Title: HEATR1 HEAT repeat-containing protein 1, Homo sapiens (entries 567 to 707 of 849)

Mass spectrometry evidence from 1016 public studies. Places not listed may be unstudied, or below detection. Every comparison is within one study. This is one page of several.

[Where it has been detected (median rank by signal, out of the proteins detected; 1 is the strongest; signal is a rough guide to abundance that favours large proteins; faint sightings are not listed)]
  soleus muscle | #3900 of 5800 (1 study)
  midbrain organoids | #4000 of 6300 (1 study)
  neurons | #4000 of 5800 (1 study)
  vertebra | #4000 of 5700 (1 study)
  colon goblet cells | #4300 of 6800 (1 study)
  double-positive cells | #4000 of 5800 (1 study)
  microglia | #4500 of 7200 (1 study)
  articular chondrocytes | #4700 of 7200 (1 study)
  LX-2 cells | #4900 of 7300 (2 studies, 4600 to 5200)

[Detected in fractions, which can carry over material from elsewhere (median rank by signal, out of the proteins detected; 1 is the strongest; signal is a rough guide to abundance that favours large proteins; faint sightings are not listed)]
  RPE1 cells, chromatin | #26 of 4600 (1 study)
  SHEP21N cells, membranes | #73 of 3200 (1 study)
  H1299 cells, nuclear inclusions | #75 of 3300 (1 study)
  PNT2 cells, membranes | #100 of 3000 (1 study)
  HEK293 cells, chromatin | #130 of 4500 (1 study)
  Huh7 cells, nucleus | #130 of 4200 (1 study)
  PC-3 cells, extracellular vesicles | #130 of 3600 (1 study)
  KBM-7 cells, chromatin | #130 of 3200 (1 study)
  NCI-H358 tumoroids, extracellular matrix extract | #130 of 2500 (1 study)
  LNCaP cells, extracellular vesicles | #160 of 3800 (1 study)
  SK-BR-3 cells, membranes | #130 of 2500 (1 study)
  fibroblasts, nucleus | #250 of 6600 (1 study)
  fibroblasts, nucleus (Homo sapiens with Murine respirovirus) | #260 of 6600 (1 study)
  HEK293 cells, Sarkosyl-soluble fraction | #190 of 3300 (1 study)
  HCT116 cells, nucleus | #200 of 3100 (4 studies, 85 to 350)
  HCT116 cells, membranes | #170 of 2400 (1 study)
  pancreatic cancer cell lines, nucleus | #210 of 2800 (1 study)
  metastatic melanoma tissue, extracellular vesicles | #310 of 6000 (1 study)
  keratinocytes, integrin adhesion complexes | #170 of 1500 (1 study)
  naive pluripotent stem cells, chromatin | #330 of 5600 (1 study)
  U2OS cells, microtubule-enriched residue | #240 of 2800 (1 study)
  HEK293T cells, FUS droplets | #230 of 2400 (1 study)
  foreskin fibroblasts, nucleus | #310 of 4500 (1 study)
  MDA-MB-231 cells, extracellular vesicles | #240 of 2000 (1 study)
  ARH-77 cells, cell surface | #270 of 2500 (1 study)
  HCT116 cells, nucleoli | #200 of 970 (1 study)
  PC-3 cells, membranes | #430 of 4600 (1 study)
  iPSC-derived cardiac fibroblast matrix, decellularized extracellular matrix | #480 of 5700 (1 study)
  HEK293T cells, microsomes | #580 of 6400 (1 study)
  HEK293 cells, polysome fractions 9-10 | #400 of 2900 (1 study)
  HAP1 cells, nucleus | #380 of 2400 (1 study)
  kidney organoids, extracellular matrix | #530 of 3500 (1 study)
  K562 cells, NP-40-soluble fraction | #690 of 5400 (1 study)
  RPMI 8226 cells, cell surface | #520 of 2900 (2 studies, 440 to 600)
  U2OS cells, chromatin | #590 of 3600 (2 studies, 240 to 950)
  SU-DHL-5 cells, chromatin | #580 of 3400 (1 study)
  U2OS cells, nucleus | #570 of 3100 (1 study)
  AMO-1 cells, cell surface | #580 of 3000 (2 studies, 330 to 820)
  RS4;11 cells, cell surface | #580 of 2600 (1 study)
  L363 cells, cell surface | #640 of 3000 (1 study)
  SW480 cells, extracellular vesicles | #540 of 2000 (1 study)
  EBV B lymphoblastoid cells, cell surface | #640 of 2700 (1 study)
  NCI-H358 cells in decellularized lung scaffold, extracellular matrix extract (Homo sapiens with Rattus norvegicus) | #680 of 3000 (1 study)
  HEK293 cells, polysome fractions 11-20 | #600 of 2300 (1 study)
  engineered vascular tissue, ECM-enriched extract (guanidine) | #1200 of 7800 (1 study)
  fibroblasts, organelles | #1100 of 6700 (1 study)
  BEL-1 cells, cell surface | #670 of 2300 (1 study)
  NCCIT cells, membranes | #820 of 3400 (1 study)
  fibroblasts, organelles (Homo sapiens with Murine respirovirus) | #1400 of 6700 (1 study)
  HEK293F cells, nucleus | #1300 of 5100 (1 study)
  BLaER1 cells, chromatin | #1300 of 4800 (1 study)
  fibroblasts, cytosol | #1700 of 6100 (1 study)
  IMR-90 cells, insoluble fraction | #1900 of 7300 (1 study)
  glioblastoma cells, mitochondria-associated membranes | #2200 of 7500 (1 study)

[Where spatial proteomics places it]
  nucleus | U2OS cells, NCI-H1568 cells, NCI-H1975 cells, NCI-H2009 cells, NCI-H727 cells, Flp-In 293 cells, SGBS adipocytes, SGBS preadipocytes, CFBE41o- cells
  nucleus, including nucleolus | HCC827 cells, MCF7 cells, NCI-H322 cells, U251 cells

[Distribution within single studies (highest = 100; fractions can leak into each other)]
  pleura cancer cell lines 100, biliary tract cancer cell lines 84, liver cancer cell lines 66, soft tissue cancer cell lines 65, down to autonomic ganglia cancer cell lines 35
  liver sinusoidal endothelial cells 100, hepatic stellate cells 72, Kupffer cells 45, hepatocytes 8
  induced pluripotent stem cells 100, embryoid bodies 65, foreskin fibroblasts 47
  RKO cells 100, induced pluripotent stem cells 81, HT-29 cells 48
  ACHN cells 100, Caki-1 cells 92, ECRF24 cells 58, A-498 cells 53, down to Caki-2 cells 13
  RS4;11 cells cell surface 100, EBV B lymphoblastoid cells cell surface 84, BEL-1 cells cell surface 70, BV-173 cells cell surface 68, down to KOPN-8 cells cell surface 36
  U-937 cells 100, HL-60 cells 95, PLB-985 cells 90, SIG-M5 cells 89, down to MM1 cells 45
  A375 cells 100, G-361 cells 94, RPMI-7951 cells 82, SH-4 cells 79, down to SK-MEL-3 cells 39
  KYSE-270 cells 100, SU.86.86 cells 96, TT cells 35, COR-L24 cells 24
  2102Ep cells 100, embryonic stem cells 77, foreskin fibroblasts 6
  PNT2 cells membranes 100, SK-BR-3 cells membranes 88, Caco-2 cells membranes 24
  induced pluripotent stem cells 100, iPSC-derived endothelial cells 20, HUVEC 16
  HCT116 cells 100, HEK293T cells 87, U2OS cells 72, RPE1 cells 46
  HepG2 cells 100, HLF cells 90, HLE cells 87, HuH-1 cells 84, down to SNU-387 cells 31
  Panc 10.05 cells 100, PANC-1 cells 96, MIA PaCa-2 cells 90, HPAC cells 84, down to SW1990 cells 43
  RKO cells 100, K562 cells 94, HepG2 cells 74, A549 cells 72, down to GAMG cells 26
  HepG2 cells 100, HLF cells 90, HLE cells 87, HuH-1 cells 84, down to SNU-387 cells 30
  ES-2 cells 100, A2780 cells 93, NIH:OVCAR-3 cells 91, IGROV1 cells 72, down to KURAMOCHI cells 29
  fractions of neural stem cells: nucleus 100, whole 18, cytosol 12
  fractions of HEK293T cells: microsomes 100, whole 71, REEP5-positive ER membrane vesicles 53
  fractions of MDA-MB-231 cells: small extracellular vesicles 100, blebbisomes 71, motile vesicles 58, large extracellular vesicles 42

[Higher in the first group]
  primary B cells isolated from human peripheral blood and cultured; EBV infection (2 days) vs uninfected: 1.8× (n=3)
  primary B cells isolated from human peripheral blood and cultured; EBV infection (4 days) vs uninfected: 1.9× (n=3)
  primary B cells isolated from human peripheral blood and cultured; EBV infection (7 days) vs uninfected: 1.5× (n=3)
  surgically resected breast tissue from patients with triple-negative breast cancer; triple-negative breast tumor vs matched adjacent non-tumor tissue: 1.7× (n=9)
  human Caco-2 cells; TNFa-mix vs untreated: 1.6× (n=6)
  human CD8+ T cells isolated from peripheral blood; anti-CD3/CD28 activation with IL-2 (24 h) vs unstimulated: 6.4× (n=3)
  extracellular vesicles isolated from the interstitium of human colon tissue; colon tumour vs non-tumour mucosa: 4.8× (n=10)
  colon tissue from colorectal cancer patients; colorectal cancer tumor vs adjacent normal tissue: 3× (n=45)
  colorectal carcinoma tissue vs colorectal adenoma tissue; colorectal cancer vs adenoma: 1.9× (n=30)
  colorectal adenocarcinoma tissue of colorectal cancer patients vs colonic mucosa of colorectal cancer patients; colorectal adenocarcinoma vs matched benign colonic mucosa: 6× (n=15)
  laser-microdissected epithelial cells from human fallopian tube lesions and high-grade serous carcinoma; invasive carcinoma vs FOXJ1-negative epithelium: 1.9× (n=6)
  mitochondria isolated from human HEK293 cells; MG132 vs untreated, in wild type: 1.8× (n=3)
  human HFF-1 foreskin fibroblasts; HCMV infection (72 h) vs mock, in wild-type cells: 1.6× (n=4)
  human HFF-1 foreskin fibroblasts; HCMV infection (72 h) vs mock, in ZAP knockout cells: 1.6× (n=4)
  human HMC3 microglial cells; narciclasine (24 h) vs DMSO: 1.6× (n=3)
  human induced pluripotent stem cells 201B7 vs human dermal fibroblasts HDF1388 in culture; iPSC 201B7 vs parental dermal fibroblasts: 1.5× (n=3)
  human K562 chronic myeloid leukemia cells and their imatinib-resistant derivative ImR; imatinib-resistant ImR vs parental K562, both drug-free: 1.3× (n=4)
  iPSC-derived kidney organoids at day 25 of differentiation; hypoxia (1% O2, 48 h) then 5-day normoxic recovery vs normoxia at day 25: 1.6× (n=4)
  human MDA-MB-231BR breast cancer cells; Plasmax vs DMEM culture medium: quantified only in Plasmax (n=3)
  human PANC-1 pancreatic cancer cells; PRLX-93936 (500 nM, 10 h) vs DMSO: 1.8× (n=3)
  laser-microdissected cells from formalin-fixed prostate tissue of a patient with signet ring cell carcinoma; signet ring carcinoma cells vs non-cancerous epithelial cells: 1.7× (n=3)
  human induced pluripotent stem cell-derived retinal pigment epithelium monolayers; 12 h after enzymatic dissociation vs undissociated monolayer: 1.5× (n=3)
  human induced pluripotent stem cell-derived retinal pigment epithelium monolayers; 48 h after enzymatic dissociation vs undissociated monolayer: 1.6× (n=3)
  human SW620 colorectal cancer cells; oxaliplatin vs untreated, both with OGT knockdown: 1.5× (n=3)
  in vitro stimulated primary human T cells; chronic vs acute stimulation at day 6: 2.3× (n=3)
  culture supernatant of human U937 cells; TNF plus Smac mimetic plus IDN-6556 (7 h) vs untreated: quantified only in necroptosis 7h (n=4)
  human UM-Chor1 chordoma cells expressing Cas9; TBXT-inhibiting DARPin D4 vs control DARPin E3_5, both with non-targeting sgRNA: 2× (n=3)
  human UM-Chor1 chordoma cells expressing Cas9; TBXT-inhibiting DARPin D4 vs control DARPin E3_5, both with IGFBP3 knockout: 1.7× (n=3)
  human WaGa Merkel cell carcinoma cells; TA shRNA knockdown vs wild type (10 days): 1.7× (n=3)

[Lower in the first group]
  human 22Rv1 prostate cancer cells vs human RWPE-1 benign prostate epithelial cells; 22Rv1 prostate cancer cells vs benign RWPE-1 cells, both in MEM: 1.9× (n=3)
  chromatin fraction of human BLaER1 cells; 24 h after induction vs uninduced, both DMSO vehicle: 2.6× (n=3)
  human BT-549 breast cancer cells vs human MCF-10A breast epithelial cells; BT-549 triple-negative breast cancer cells vs non-tumorigenic MCF-10A cells: 1.8× (n=9)
  engineered cardiac microtissues from human embryonic stem cell-derived cardiomyocytes and fibroblasts; hESC-macrophage engraftment vs no macrophages, day 3: 2.2× (n=7)
  human cerebral organoids derived from stem cells; day 25 vs day 0 of differentiation: 1.6× (n=4)
  human cerebral organoids derived from stem cells; day 43 vs day 0 of differentiation: 2× (n=4)
  human cerebral organoids derived from stem cells; day 70 vs day 0 of differentiation: 2.3× (n=4)
  human cerebral organoids derived from stem cells; day 120 vs day 0 of differentiation: 2.4× (n=4)
  10-week cortical organoids differentiated from human induced pluripotent stem cells vs human induced pluripotent stem cells (UCLiOO017-A-1 line); cortical organoids (IDMA medium) vs undifferentiated iPSCs: 6.4× (n=3)
  10-week cortical organoids differentiated from human induced pluripotent stem cells vs human induced pluripotent stem cells (UCLiOO017-A-1 line); cortical organoids (BrainPhys medium) vs undifferentiated iPSCs: 7.2× (n=3)
  cultured human cells; STM METTL3 inhibitor vs DMSO: 1.7× (n=4)
  normal human dermal fibroblasts cultured in vitro; conversion into adipocyte-like cells vs non-converted fibroblasts: 5.9× (n=6)
  human neural stem cells differentiated in culture for 14 days vs human neural stem cells in culture; 14 days of differentiation (PBS) vs undifferentiated: 2× (n=3)
  human neocortex-derived neuroepithelial stem cell cultures; 30 days of differentiation vs undifferentiated stem cells: 1.8× (n=3)
  human neocortex-derived neuroepithelial stem cell cultures; 90 days of differentiation vs undifferentiated stem cells: 1.8× (n=3)
  embryoid bodies differentiated from human hi12 iPSCs vs human hi12 induced pluripotent stem cells; embryoid bodies vs iPSCs: 1.5× (n=3)
  embryoid bodies differentiated from human H9 embryonic stem cells vs human H9 embryonic stem cells; embryoid body differentiation vs undifferentiated stem cells: 1.4× (n=3)
  embryoid bodies differentiated from human HS980 embryonic stem cells vs human HS980 embryonic stem cells; embryoid body differentiation vs undifferentiated stem cells: 1.5× (n=3)
  human HEK293T cells; chronic heat stress 39 °C for 4 days vs 37 °C, Hsp90α knockout: 1.9× (n=3)
  human HEK293T cells; chronic heat stress 39 °C for 4 days vs 37 °C, Hsp90β knockout: 1.8× (n=3)
  human hematopoietic stem cells cultured ex vivo; day 11 vs day 7 of culture: 2.6× (n=4)
  human HL-60 clone 15 cells; sodium butyrate (0.5 mM, 5 days) vs undifferentiated: 1.5× (n=4)
  human HL-60 clone 15 cells; sodium butyrate plus IL-5 (5 days) vs undifferentiated: 1.5× (n=4)
  human HT-1080 fibrosarcoma cells; miR-940 overexpression vs control pre-miR transfection: 1.8× (n=4)
  human HT-29 colorectal adenocarcinoma cells; 25 µM mitragynine (24 h) vs DMSO vehicle: 2.3× (n=5)
  human HT-29 colorectal adenocarcinoma cells; 50 µM mitragynine (24 h) vs DMSO vehicle: 1.7× (n=5)